# Canis lupus DNM1L – Dynamin-1-like protein

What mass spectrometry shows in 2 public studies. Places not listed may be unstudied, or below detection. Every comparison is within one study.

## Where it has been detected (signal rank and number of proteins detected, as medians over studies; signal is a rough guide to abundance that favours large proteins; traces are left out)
* MDCK cells (Canis lupus familiaris with Influenza A virus); no. 720 of 1300 (1 study)
* SI-6 cells (Canis lupus familiaris with Influenza A virus); no. 730 of 1300 (1 study)
* mammary tumor; no. 1100 of 2000 (1 study)